# CG7065 – Uncharacterized protein CG7065, Drosophila melanogaster [Q7YZA2]

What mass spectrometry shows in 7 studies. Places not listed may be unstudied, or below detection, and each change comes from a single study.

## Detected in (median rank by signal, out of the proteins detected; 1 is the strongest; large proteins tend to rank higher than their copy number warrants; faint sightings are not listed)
S2R+ cells  rank 1500 of 4200 (1 study)
head  rank 2000 of 5800 (2 studies, 320 to 3600)
testis  rank 2600 of 5700 (1 study)

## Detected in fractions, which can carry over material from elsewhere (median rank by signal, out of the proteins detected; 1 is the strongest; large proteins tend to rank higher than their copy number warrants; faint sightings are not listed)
Kc167 cells, nucleus  rank 400 of 3600 (1 study)
embryo, nuclear matrix  rank 280 of 1300 (1 study)

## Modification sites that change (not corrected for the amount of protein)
K269 SUMOylation (diGly remnant on lysine) (Q7YZA2): ovaries of adult Drosophila melanogaster, Ni-affinity purified and K-GG enriched | 6xHis-SUMO-TR pull-down vs wild-type control pull-down | quantified only in His-SUMO (n=3)
K702 SUMOylation (diGly remnant on lysine) (Q7YZA2): ovaries of adult Drosophila melanogaster, Ni-affinity purified and K-GG enriched | 6xHis-SUMO-TR pull-down vs wild-type control pull-down | quantified only in His-SUMO (n=3)